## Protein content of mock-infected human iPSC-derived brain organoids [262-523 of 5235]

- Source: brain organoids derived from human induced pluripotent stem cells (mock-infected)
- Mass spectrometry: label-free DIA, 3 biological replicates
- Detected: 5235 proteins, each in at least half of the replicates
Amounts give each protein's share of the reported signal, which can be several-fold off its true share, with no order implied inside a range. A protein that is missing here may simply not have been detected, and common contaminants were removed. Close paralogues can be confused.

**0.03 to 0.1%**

| Gene | Protein name |
| --- | --- |
| AASDHPPT | L-aminoadipate-semialdehyde dehydrogenase-phosphopantetheinyl transferase |
| ACO2 | Aconitate hydratase, mitochondrial |
| ACTR1A | Alpha-centractin |
| ADH5 | Alcohol dehydrogenase class-3 |
| AHCY | Adenosylhomocysteinase |
| AKR1A1 | Aldo-keto reductase family 1 member A1 |
| AKR1B1 | Aldo-keto reductase family 1 member B1 |
| ALYREF | THO complex subunit 4 |
| ANP32A | Acidic leucine-rich nuclear phosphoprotein 32 family member A |
| APEX1 | DNA repair nuclease/redox regulator APEX1 |
| ARF1 | ADP-ribosylation factor 1 |
| ATP1A1 | Sodium/potassium-transporting ATPase subunit alpha-1 |
| ATP5ME | ATP synthase F(0) complex subunit e, mitochondrial |
| ATP5MG | ATP synthase F(0) complex subunit g, mitochondrial |
| ATP5PB | ATP synthase peripheral stalk subunit b, mitochondrial |
| ATP5PD | ATP synthase peripheral stalk subunit d, mitochondrial |
| ATP5PO | ATP synthase peripheral stalk subunit OSCP, mitochondrial |
| BASP1 | Brain acid soluble protein 1 |
| CA2 | Carbonic anhydrase 2 |
| CAND1 | Cullin-associated NEDD8-dissociated protein 1 |
| CAPZA1 | F-actin-capping protein subunit alpha-1 |
| CAPZB | F-actin-capping protein subunit beta |
| CCT2 | T-complex protein 1 subunit beta |
| CCT3 | T-complex protein 1 subunit gamma |
| CCT4 | T-complex protein 1 subunit delta |
| CCT7 | T-complex protein 1 subunit eta |
| CDC42 | Cell division control protein 42 homolog |
| CLIC1 | Chloride intracellular channel protein 1 |
| CNN3 | Calponin-3 |
| COX7A2L | Cytochrome c oxidase subunit 7A2-like, mitochondrial |
| CS | Citrate synthase, mitochondrial |
| CTSD | Cathepsin D |
| CYB5R3 | NADH-cytochrome b5 reductase 3 |
| CYCS | Cytochrome c |
| DCLK1 | Serine/threonine-protein kinase DCLK1 |
| DDAH1 | N(G),N(G)-dimethylarginine dimethylaminohydrolase 1 |
| DDX5 | Probable ATP-dependent RNA helicase DDX5 |
| DECR1 | 2,4-dienoyl-CoA reductase [(3E)-enoyl-CoA-producing], mitochondrial |
| DLD | Dihydrolipoyl dehydrogenase, mitochondrial |
| DNPEP | Aspartyl aminopeptidase |
| DSTN | Destrin |
| DYNLL2 | Dynein light chain 2, cytoplasmic |
| EEF1D | Elongation factor 1-delta |
| ELAVL1 | ELAV-like protein 1 |
| FAU | Ubiquitin-like FUBI-ribosomal protein eS30 fusion protein |
| FDPS | Farnesyl pyrophosphate synthase |
| FHL1 | Four and a half LIM domains protein 1 |
| FKBP3 | Peptidyl-prolyl cis-trans isomerase FKBP3 |
| FLRT3 | Leucine-rich repeat transmembrane protein FLRT3 |
| GAPVD1 | GTPase-activating protein and VPS9 domain-containing protein 1 |
| GLO1 | Lactoylglutathione lyase |
| GLOD4 | Glyoxalase domain-containing protein 4 |
| GNB2 | Guanine nucleotide-binding protein G(I)/G(S)/G(T) subunit beta-2 |
| GPC4 | Glypican-4 |
| GPI | Glucose-6-phosphate isomerase |
| GSTM3 | Glutathione S-transferase Mu 3 |
| H1-0 | Histone H1.0 |
| HDAC2 | Histone deacetylase 2 |
| HDGF | Hepatoma-derived growth factor |
| HNRNPA0 | Heterogeneous nuclear ribonucleoprotein A0 |
| HP1BP3 | Heterochromatin protein 1-binding protein 3 |
| HSD17B4 | Peroxisomal multifunctional enzyme type 2 |
| HSP90AB2P | Putative heat shock protein HSP 90-beta 2 |
| HSPA1A/HSPA1B | Heat shock 70 kDa protein 1A |
| HSPA9 | Stress-70 protein, mitochondrial |
| IDH2 | Isocitrate dehydrogenase [NADP], mitochondrial |
| IGF2BP1 | Insulin-like growth factor 2 mRNA-binding protein 1 |
| IMMT | MICOS complex subunit MIC60 |
| ISYNA1 | Inositol-3-phosphate synthase 1 |
| KHSRP | Far upstream element-binding protein 2 |
| KPNB1 | Importin subunit beta-1 |
| LMNB2 | Lamin-B2 |
| MACROH2A2 | Core histone macro-H2A.2 |
| MAP4 | Microtubule-associated protein 4 |
| MAPK1 | Mitogen-activated protein kinase 1 |
| MPST | 3-mercaptopyruvate sulfurtransferase |
| MYDGF | Myeloid-derived growth factor |
| MYEF2 | Myelin expression factor 2 |
| MYH10 | Myosin-10 |
| NAA15 | N-alpha-acetyltransferase 15, NatA auxiliary subunit |
| NACA | Nascent polypeptide-associated complex subunit alpha, muscle-specific form |
| NAP1L4 | Nucleosome assembly protein 1-like 4 |
| NCAM1 | Neural cell adhesion molecule 1 |
| NES | Nestin |
| NIPSNAP1 | Protein NipSnap homolog 1 |
| NME2 | Nucleoside diphosphate kinase B |
| NUTF2 | Nuclear transport factor 2 |
| PABPC1 | Polyadenylate-binding protein 1 |
| PABPC4 | Polyadenylate-binding protein 4 |
| PAFAH1B2 | Platelet-activating factor acetylhydrolase IB subunit alpha2 |
| PAICS | Bifunctional phosphoribosylaminoimidazole carboxylase/phosphoribosylaminoimidazole succinocarboxamide synthetase |
| PAPSS1 | Bifunctional 3'-phosphoadenosine 5'-phosphosulfate synthase 1 |
| PARP1 | Poly [ADP-ribose] polymerase 1 |
| PDCD5 | Programmed cell death protein 5 |
| PDIA4 | Protein disulfide-isomerase A4 |
| PDLIM5 | PDZ and LIM domain protein 5 |
| PEPD | Xaa-Pro dipeptidase |
| PHB1 | Prohibitin 1 |
| PHB2 | Prohibitin-2 |
| PRDM16 | Histone-lysine N-methyltransferase PRDM16 |
| PRDX4 | Peroxiredoxin-4 |
| PRDX5 | Peroxiredoxin-5, mitochondrial |
| PRXL2A | Peroxiredoxin-like 2A |
| PSAT1 | Phosphoserine aminotransferase |
| PSMA1 | Proteasome subunit alpha type-1 |
| PSMA4 | Proteasome subunit alpha type-4 |
| PSMA6 | Proteasome subunit alpha type-6 |
| PSMB1 | Proteasome subunit beta type-1 |
| PSMB5 | Proteasome subunit beta type-5 |
| PSMB6 | Proteasome subunit beta type-6 |
| PSMC4 | 26S proteasome regulatory subunit 6B |
| PSMD1 | 26S proteasome non-ATPase regulatory subunit 1 |
| PSMD8 | 26S proteasome non-ATPase regulatory subunit 8 |
| PTBP1 | Polypyrimidine tract-binding protein 1 |
| PTMA | Prothymosin alpha |
| PUF60 | Poly(U)-binding-splicing factor PUF60 |
| QKI | KH domain-containing RNA-binding protein QKI |
| RAB1A | Ras-related protein Rab-1A |
| RAB21 | Ras-related protein Rab-21 |
| RAB33B | Ras-related protein Rab-33B |
| RABEP1 | Rab GTPase-binding effector protein 1 |
| RAC1 | Ras-related C3 botulinum toxin substrate 1 |
| RAP1A | Ras-related protein Rap-1A |
| RBBP4 | Histone-binding protein RBBP4 |
| RBM12 | RNA-binding protein 12 |
| RHOA | Transforming protein RhoA |
| RHOG | Rho-related GTP-binding protein RhoG |
| RPL10 | Large ribosomal subunit protein uL16 |
| RPL10A | Large ribosomal subunit protein uL1 |
| RPL13A | Large ribosomal subunit protein uL13 |
| RPL15 | Large ribosomal subunit protein eL15 |
| RPL18A | Large ribosomal subunit protein eL20 |
| RPL23 | Large ribosomal subunit protein uL14 |
| RPL26 | Large ribosomal subunit protein uL24 |
| RPL27 | Large ribosomal subunit protein eL27 |
| RPL28 | Large ribosomal subunit protein eL28 |
| RPL30 | Large ribosomal subunit protein eL30 |
| RPL34 | Large ribosomal subunit protein eL34 |
| RPL35 | Large ribosomal subunit protein uL29 |
| RPS11 | Small ribosomal subunit protein uS17 |
| RPS12 | Small ribosomal subunit protein eS12 |
| RPS15 | Small ribosomal subunit protein uS19 |
| RPS17 | Small ribosomal subunit protein eS17 |
| RPS21 | Small ribosomal subunit protein eS21 |
| RPS26 | Small ribosomal subunit protein eS26 |
| RPS27 | Small ribosomal subunit protein eS27 |
| RPS5 | Small ribosomal subunit protein uS7 |
| RTN3 | Reticulon-3 |
| SARNP | SAP domain-containing ribonucleoprotein |
| SEC23A | Protein transport protein Sec23A |
| SEPTIN11 | Septin-11 |
| SEPTIN2 | Septin-2 |
| SEPTIN7 | Septin-7 |
| SERPINH1 | Serpin H1 |
| SF3B2 | Splicing factor 3B subunit 2 |
| SLC25A22 | Mitochondrial glutamate carrier 1 |
| SMC1A | Structural maintenance of chromosomes protein 1A |
| SNRPD1 | Small nuclear ribonucleoprotein Sm D1 |
| SNRPD3 | Small nuclear ribonucleoprotein Sm D3 |
| SNRPE | Small nuclear ribonucleoprotein E |
| SRP14 | Signal recognition particle 14 kDa protein |
| SRRM1 | Serine/arginine repetitive matrix protein 1 |
| SRSF7 | Serine/arginine-rich splicing factor 7 |
| STIP1 | Stress-induced-phosphoprotein 1 |
| STRBP | Spermatid perinuclear RNA-binding protein |
| TALDO1 | Transaldolase |
| TOP3B | DNA topoisomerase 3-beta-1 |
| TPP1 | Tripeptidyl-peptidase 1 |
| TUFM | Elongation factor Tu, mitochondrial |
| TXN | Thioredoxin |
| U2AF2 | Splicing factor U2AF 65 kDa subunit |
| UBE2D3 | Ubiquitin-conjugating enzyme E2 D3 |
| UBE2I | SUMO-conjugating enzyme UBC9 |
| UBE2L3 | Ubiquitin-conjugating enzyme E2 L3 |
| UBE2V1 | Ubiquitin-conjugating enzyme E2 variant 1 |
| UGDH | UDP-glucose 6-dehydrogenase |
| UTP18 | U3 small nucleolar RNA-associated protein 18 homolog |
| ZC2HC1A | Zinc finger C2HC domain-containing protein 1A |
| ZNF512 | Zinc finger protein 512 |

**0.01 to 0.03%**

| Gene | Protein |
| --- | --- |
| ACAT2 | Acetyl-CoA acetyltransferase, cytosolic |
| ACTR3 | Actin-related protein 3 |
| ANP32E | Acidic leucine-rich nuclear phosphoprotein 32 family member E |
| ANXA6 | Annexin A6 |
| AP2A1 | AP-2 complex subunit alpha-1 |
| API5 | Apoptosis inhibitor 5 |
| ARL3 | ADP-ribosylation factor-like protein 3 |
| ATP13A1 | Endoplasmic reticulum transmembrane helix translocase |
| ATP2B1 | Plasma membrane calcium-transporting ATPase 1 |
| ATP5F1C | ATP synthase F(1) complex subunit gamma, mitochondrial |
| ATP5MF | ATP synthase F(0) complex subunit f, mitochondrial |
| CALU | Calumenin |
| CKAP4 | Cytoskeleton-associated protein 4 |
| CLASP2 | CLIP-associating protein 2 |
| CNDP2 | Cytosolic non-specific dipeptidase |
| COPS8 | COP9 signalosome complex subunit 8 |
| CTNNB1 | Catenin beta-1 |
| CTTNBP2NL | CTTNBP2 N-terminal-like protein |
| DEK | Protein DEK |
| DPYSL4 | Dihydropyrimidinase-related protein 4 |
| DYNC1H1 | Cytoplasmic dynein 1 heavy chain 1 |
| ECI1 | Enoyl-CoA delta isomerase 1, mitochondrial |
| EIF4B | Eukaryotic translation initiation factor 4B |
| EIF4H | Eukaryotic translation initiation factor 4H |
| EIF6 | Eukaryotic translation initiation factor 6 |
| ELP1 | Elongator complex protein 1 |
| ERP29 | Endoplasmic reticulum resident protein 29 |
| ESD | S-formylglutathione hydrolase |
| EZR | Ezrin |
| FABP5 | Fatty acid-binding protein 5 |
| GAP43 | Neuromodulin |
| GULP1 | PTB domain-containing engulfment adapter protein 1 |
| HCFC1 | Host cell factor 1 |
| HIP1 | Huntingtin-interacting protein 1 |
| HYOU1 | Hypoxia up-regulated protein 1 |
| KIF5B | Kinesin-1 heavy chain |
| MAGT1 | Dolichyl-diphosphooligosaccharide--protein glycosyltransferase subunit MAGT1 |
| MAP1LC3B2/MAP1LC3B | Microtubule-associated protein 1 light chain 3 beta 2 |
| NAGK | N-acetyl-D-glucosamine kinase |
| NASP | Nuclear autoantigenic sperm protein |
| NPEPPS | Puromycin-sensitive aminopeptidase |
| NUCKS1 | Nuclear ubiquitous casein and cyclin-dependent kinase substrate 1 |
| NXF1 | Nuclear RNA export factor 1 |
| P4HB | Protein disulfide-isomerase |
| PAFAH1B1 | Platelet-activating factor acetylhydrolase IB subunit beta |
| PCNA | Proliferating cell nuclear antigen |
| PDHA1 | Pyruvate dehydrogenase E1 component subunit alpha, somatic form, mitochondrial |
| PLD3 | 5'-3' exonuclease PLD3 |
| PRKDC | DNA-dependent protein kinase catalytic subunit |
| PRPF31 | U4/U6 small nuclear ribonucleoprotein Prp31 |
| PSMA5 | Proteasome subunit alpha type-5 |
| PSMC2 | 26S proteasome regulatory subunit 7 |
| PSMD2 | 26S proteasome non-ATPase regulatory subunit 2 |
| RAB3A | Ras-related protein Rab-3A |
| RAB7A | Ras-related protein Rab-7a |
| RALY | RNA-binding protein Raly |
| RFC4 | Replication factor C subunit 4 |
| RPL38 | Large ribosomal subunit protein eL38 |
| RPL9 | Large ribosomal subunit protein uL6 |
| RPN1 | Dolichyl-diphosphooligosaccharide--protein glycosyltransferase subunit 1 |
| RPS10 | Small ribosomal subunit protein eS10 |
| RPS23 | Small ribosomal subunit protein uS12 |
| SAR1A | Small COPII coat GTPase SAR1A |
| SCCPDH | Saccharopine dehydrogenase-like oxidoreductase |
| SCRN1 | Secernin-1 |
| SEC31A | Protein transport protein Sec31A |
| SNRNP70 | U1 small nuclear ribonucleoprotein 70 kDa |
| SNRPB | Small nuclear ribonucleoprotein-associated proteins B and B' |
| SNRPD2 | Small nuclear ribonucleoprotein Sm D2 |
| SPCS2 | Signal peptidase complex subunit 2 |
| SPTAN1 | Spectrin alpha chain, non-erythrocytic 1 |
| SRP9 | Signal recognition particle 9 kDa protein |
| SRSF10 | Serine/arginine-rich splicing factor 10 |
| SSBP1 | Single-stranded DNA-binding protein, mitochondrial |
| STRAP | Serine-threonine kinase receptor-associated protein |
| TMED10 | Transmembrane emp24 domain-containing protein 10 |
| TOR1A | Torsin-1A |
| U2AF1 | Splicing factor U2AF 35 kDa subunit |
| UQCRC2 | Cytochrome b-c1 complex subunit 2, mitochondrial |
| UTP14A | U3 small nucleolar RNA-associated protein 14 homolog A |
| VAPA | Vesicle-associated membrane protein-associated protein A |
| VCAN | Versican core protein |
| WNT8B | Protein Wnt-8b |